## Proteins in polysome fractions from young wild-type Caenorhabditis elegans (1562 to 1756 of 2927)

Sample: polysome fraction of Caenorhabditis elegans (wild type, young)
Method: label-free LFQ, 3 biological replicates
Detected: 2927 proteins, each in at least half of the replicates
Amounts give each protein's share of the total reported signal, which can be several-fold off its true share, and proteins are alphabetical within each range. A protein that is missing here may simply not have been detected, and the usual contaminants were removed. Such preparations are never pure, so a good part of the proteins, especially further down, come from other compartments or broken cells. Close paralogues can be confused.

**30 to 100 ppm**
acdh-11 – Acyl-CoA dehydrogenase family member 11 [Q9XWZ2]
acdh-13 – Acyl-CoA dehydrogenase family member 9, mitochondrial [H2KYN3]
acl-6 – Probable glycerol-3-phosphate acyltransferase, mitochondrial [Q22949]
adsl-1 – Adenylosuccinate lyase [Q21774]
ain-1 – ALG-1 INteracting protein [Q17740]
B0416.5 – Uncharacterized protein B0416.5 [Q11073]
B0464.6 – Uncharacterized protein B0464.6 [Q03564]
B0507.8 – Protein containing ALS2cr12 (ALS2CR12) signature [Q22882]
C02B10.3 – EGF-like domain-containing protein C02B10.3 [O44443]
C26F1.3 – Uncharacterized protein C26F1.3 [Q18232]
C33C12.4 – Conserved secreted protein [O16576]
C33F10.12 – Phosphate carrier protein, mitochondrial [Q18390]
C36A4.4 – Probable UDP-N-acetylglucosamine pyrophosphorylase [Q18493]
CELE_D2023.6 – ABC1 atypical kinase-like domain-containing protein [O17735]
CELE_F25H2.4 – MPN domain-containing protein [Q93568]
CELE_F36H12.3 – Major sperm protein [O76719]
CELE_R166.2 – Cleft lip and palate transmembrane protein 1 homolog [Q22003]
CELE_T23F11.2 – Major sperm protein [Q22694]
CELE_VF13D12L.3 – Malate dehydrogenase [G5EDW8]
CELE_Y53F4B.18 – Amidase domain-containing protein [Q9NAB7]
CELE_Y53H1B.2 – Slit-like 3 protein [G5EDV7]
CELE_Y57A10A.27 – Armadillo repeat-containing protein 4 [Q9U210]
CELE_Y82E9BR.14 – Glycolipid transfer protein domain-containing protein [Q9BKS2]
clp-1 – Calpain clp-1 [P34308]
cyn-12 – Peptidyl-prolyl cis-trans isomerase [Q18445]
cyp-14a5 – CYtochrome P450 family [Q27531]
dhs-18 – Hydroxysteroid dehydrogenase-like protein 2 [Q18639]
dlc-1 – Dynein light chain 1, cytoplasmic [Q22799]
eel-1 – HECT-type E3 ubiquitin transferase [Q9GUP2]
emr-1 – Emerin homolog 1 [O01971]
F13E6.1 – Uncharacterized protein F13E6.1 [P55326]
F37A4.1 – Uncharacterized protein F37A4.1 [P41879]
faxc-2 – Failed axon connections homolog [Q9NAG5]
gldi-5 – Chondroitin proteoglycan 4 domain-containing protein [Q17966]
ife-2 – Eukaryotic translation initiation factor 4E-2 [Q21693]
kin-19 – Casein kinase I isoform alpha [P42168]
kin-36 – Protein kinase domain-containing protein [O44561]
kmo-1 – Kynurenine 3-monooxygenase [Q21795]
let-413 – Protein Scribble homolog let-413 [O61967]
lonp-1 – Lon protease homolog, mitochondrial [O44952]
map-1 – Methionine aminopeptidase 1 [Q965Y1]
mrpl-40 – Large ribosomal subunit protein mL40 [Q9TZ90]
mrpl-42 – Large ribosomal subunit protein mL42 [G5EFZ7]
mrpl-46 – Large ribosomal subunit protein mL46 [C0VXV6]
mrpl-47 – Large ribosomal subunit protein uL29m [Q2L6V1]
mrps-22 – Mitochondrial Ribosomal Protein, Small [Q9U3Q0]
mrps-26 – Small ribosomal subunit protein mS26 [Q95QS3]
nfs-1 – cysteine desulfurase [O61741]
npp-10 – Nuclear pore complex protein Nup98-Nup96 [G5EEH9]
npp-25 – Transmembrane protein 33 homolog [Q9XWV0]
plk-1 – Serine/threonine-protein kinase plk-1 [P34331]
ran-2 – Ran GTPase-activating protein 2 [P34342]
rer-1 – Protein RER1 homolog [P52879]
rfc-4 – Replication factor C subunit 4 [P53016]
rsp-1 – Probable splicing factor, arginine/serine-rich 1 [Q23121]
sacm-1l – Phosphatidylinositol-3-phosphatase SAC1 [Q93641]
sec-23 – Protein transport protein SEC23 [Q9U2Z1]
skpo-3 – peroxidase [Q95QH5]
swsn-3 – HMG box domain-containing protein [Q9BL39]
tmyb-1 – TOM1-like protein 2 [H2KYH5]
ttr-59 – Transthyretin-like family protein [H2KYJ2]
tufm-2 – protein-synthesizing GTPase [G5EDF5]
ubc-13 – Ubiquitin-conjugating enzyme E2 13 [Q95XX0]
ugt-19 – glucuronosyltransferase [Q9TYY5]

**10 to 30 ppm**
2O16 – 2O16 [G5EC67]
5N226 – Alpha-2-macroglobulin RAP C-terminal domain-containing protein [G5EF26]
acl-3 – Tafazzin family protein [Q23598]
acl-7 – Dihydroxyacetone phosphate acyltransferase [G5EFP8]
agl-1 – Glycogen debranching enzyme [O62334]
agxt-1 – Serine--pyruvate aminotransferase [Q94055]
air-1 – Aurora kinase [G5EDL3]
aqp-7 – Aquaporin-9 [Q21473]
arf-1 – ADP-ribosylation factor 1-like 2 [Q10943]
bli-4 – Endoprotease bli-4 [P51559]
C01B10.11 – DUF7596 domain-containing protein [Q3Y3Z9]
C14C10.5 – Proteasome activator complex subunit 4 [N1NTN5]
C36B7.6 – Cleft lip and palate transmembrane protein 1 homolog [Q966P8]
cap-2 – F-actin-capping protein subunit beta [P34686]
catp-4 – Sodium/potassium-transporting ATPase subunit alpha [G5EFV6]
cee-1 – Conserved Edge Expressed protein [Q19824]
CELE_F02E9.1 – Vacuolar ATPase assembly protein VMA22 [O01314]
CELE_F26F4.2 – PDZ domain-containing protein [Q19823]
CELE_F32A5.8 – DeHydrogenases, Short chain [Q95QH4]
CELE_F49D11.10 – WD_REPEATS_REGION domain-containing protein [A7DT40]
CELE_F54E2.1 – CUB_2 domain-containing protein [Q9TXK1]
CELE_H40L08.1 – UBX domain-containing protein [O45628]
CELE_T09B4.5 – Uncharacterized protein [O02155]
CELE_T10F2.2 – Mitochondrial ornithine transporter 1 [Q10050]
CELE_T16G1.9 – EIF3k [Q9U367]
CELE_T19D12.4 – VWFA domain-containing protein [O76836]
CELE_Y17G9B.5 – Evolutionarily conserved signaling intermediate in Toll pathway, mitochondrial [Q9N580]
CELE_Y45F10D.7 – WD_REPEATS_REGION domain-containing protein [O62477]
CELE_Y47G6A.22 – DeHydrogenases, Short chain [Q8MXS8]
CELE_Y49F6B.2 – Fcf2 pre-rRNA processing C-terminal domain-containing protein [Q9N4U1]
CELE_Y55F3AR.2 – Thioredoxin domain-containing protein [Q9N357]
CELE_Y58A7A.1 – Copper transport protein [D6RYD3]
CELE_Y7A5A.1 – Delta(24)-sterol reductase [Q9XVZ2]
CELE_ZK1320.9 – Acetyl-CoA hydrolase [Q09657]
CELE_ZK1321.4 – PDZ domain-containing protein [G5EFP2]
CELE_ZK829.7 – Enoyl reductase (ER) domain-containing protein [Q23624]
cgp-1 – GTP-binding protein cgp-1 [Q18905]
chpf-1 – EF-hand domain-containing protein [Q23643]
col-80 – Putative cuticle collagen 80 [Q09456]
csn-6 – COP9 signalosome complex subunit 6 [Q95PZ0]
ctb-1 – Cytochrome b [P24890]
cul-3 – Cullin-3 [Q17391]
cyp-25a2 – Cytochrome P450 [Q27476]
cyp-37a1 – CYtochrome P450 family [Q9XVA6]
dcr-1 – Endoribonuclease dcr-1 [P34529]
ddx-23 – Probable ATP-dependent RNA helicase DDX23 [Q95QN2]
deb-1 – Vinculin [P19826]
dli-1 – Dynein light intermediate chain [G5ECK7]
dnj-21 – Mitochondrial import inner membrane translocase subunit TIM14 [P91454]
dohh-1 – Deoxyhypusine hydroxylase [Q17949]
dpm-1 – Dolichol-phosphate mannosyltransferase subunit 1 [Q9TYJ7]
eif-3.j – Eukaryotic translation initiation factor 3 30 kDa subunit [Q9XWP7]
elb-1 – RNA polymerase II transcription factor SIII p18 subunit [G5ECR7]
elo-3 – Putative fatty acid elongase 3 [P49191]
erh-2 – Enhancer of rudimentary homolog 2 [Q20057]
erl-1 – Erlin [A3QMC6]
F07F6.4 – Uncharacterized protein F07F6.4 [Q09531]
F55F8.3 – Periodic tryptophan protein 2 homolog [P91341]
fat-4 – Delta(5) fatty acid desaturase fat-4 [G5EG11]
gcs-1 – Glutamate--cysteine ligase [Q20117]
glt-1 – Excitatory amino acid transporter [Q10901]
gmps-1 – Probable GMP synthase [glutamine-hydrolyzing] [Q09580]
gpx-5 – Glutathione peroxidase [Q93204]
gst-4 – Glutathione S-transferase 4 [Q21355]
haly-1 – Histidine ammonia-lyase [Q20502]
hars-1 – Histidine--tRNA ligase [P34183]
hgo-1 – Homogentisate 1,2-dioxygenase [Q9Y041]
hil-4 – Histone H1.4 [O17536]
hpo-6 – CUB_2 domain-containing protein [Q95Y17]
hrg-11.2 – C-type LECtin [Q19853]
hrg-11.3 – C-type LECtin [G5ECR0]
htz-1 – Histone H2A.V [Q27511]
hum-1 – Unconventional myosin-Ie [Q19901]
ife-1 – Eukaryotic translation initiation factor 4E-1 [O45551]
immp-1 – Peptidase S26 domain-containing protein [Q9XVD2]
inx-14 – Innexin-14 [O62136]
isw-1 – Chromatin-remodeling complex ATPase chain isw-1 [P41877]
lec-10 – Galectin [G5EBV4]
lec-9 – Galectin [G5EC10]
let-60 – Ras protein let-60 [P22981]
lgmn-1 – legumain [G5EBF4]
lin-40 – DIOX_N domain-containing protein [Q86S28]
lnp-1 – Endoplasmic reticulum junction formation protein lunapark-1 [Q17667]
lonp-2 – Lon protease homolog 2, peroxisomal [Q9XW87]
mlc-7 – EF-hand domain-containing protein [Q69Z12]
mrp-4 – Multidrug resistance-associated protein 1 [G5EFP3]
mrpl-38 – Large ribosomal subunit protein mL38 [Q9BL86]
mrps-18b – 28S ribosomal protein S18-2, mitochondrial [Q22470]
mrps-31 – Small ribosomal subunit protein mS31 [Q09261]
mrps-35 – Small ribosomal subunit protein mS35 mitochondrial conserved domain-containing protein [Q9NEI6]
mrps-5 – Small ribosomal subunit protein uS5m [Q93425]
mrps-9 – Small ribosomal subunit protein uS9m [P34388]
mtr-4 – mRNA transport homolog 4 [Q23223]
npp-22 – Nucleoporin ndc-1 [Q8I4N3]
nrf-5 – Nose resistant to fluoxetine protein 5 [Q93796]
odr-4 – Odorant response abnormal protein 4 [Q8I7F8]
otub-1 – Ubiquitin thioesterase otubain-like [Q9XVR6]
pas-3 – Proteasome subunit alpha type-4 [Q9N599]
pat-6 – Paralyzed arrest at two-fold protein 6 [O16785]
pfd-2 – Prefoldin subunit 2 [Q9N5M2]
pinn-1 – Peptidyl-prolyl cis-trans isomerase [Q9N492]
pro-2 – Nucleolar complex protein 2 homolog [O17580]
pwp-1 – WD_REPEATS_REGION domain-containing protein [Q9NAQ2]
Q9N4A5 – Hexokinase
rbm-22 – Pre-mRNA-splicing factor RBM22 [Q22412]
rbm-28 – RRM domain-containing protein [O62325]
rnr-2 – Ribonucleoside-diphosphate reductase small chain [P42170]
rod-1 – Kinetochore-associated protein rod-1 [Q20849]
rpac-19 – Probable DNA-directed RNA polymerases I and III subunit RPAC2 [P34476]
slc-25a21 – Mitochondrial 2-oxodicarboxylate carrier [O62347]
smo-1 – Small ubiquitin-related modifier [P55853]
sptl-3 – Serine palmitoyltransferase 3 [Q9XVI6]
sqv-1 – UDP-glucuronate decarboxylase [G5EF65]
syx-18 – t-SNARE coiled-coil homology domain-containing protein [O76413]
T24H10.1 – Putative transcription elongation factor S-II [P52652]
T28D9.1 – Uncharacterized protein T28D9.1 [Q10020]
tcer-1 – WW domain-containing protein [Q95PX8]
tgs-1 – Trimethylguanosine synthase [A8WHU4]
thoc-5 – THO complex subunit 5 [H2L0N5]
tps-2 – Alpha,alpha-trehalose-phosphate synthase [UDP-forming] 2 [O45380]
tric-1B.1 – Trimeric intracellular cation channel type 1B.1 [Q9NA75]
twf-2 – Twinfilin [Q20173]
uba-5 – Ubiquitin-like modifier-activating enzyme 5 [P91430]
ubc-9 – SUMO-conjugating enzyme UBC9 [Q95017]
ubxn-4 – UBX domain-containing protein 4 [P34631]
ugt-26 – UDP-glucuronosyltransferase [B1Q250]
unc-132 – NadR/Ttd14 AAA domain-containing protein [A0A168H9Z7]
unc-68 – Ryanodine receptor [I2HAA7]
Y45G12B.2 – Zinc finger protein-like 1 homolog [Q9N4Y9]
Y45G12B.3 – L-2-hydroxyglutarate dehydrogenase, mitochondrial [Q9N4Z0]
ZK632.4 – Probable mannose-6-phosphate isomerase [P34650]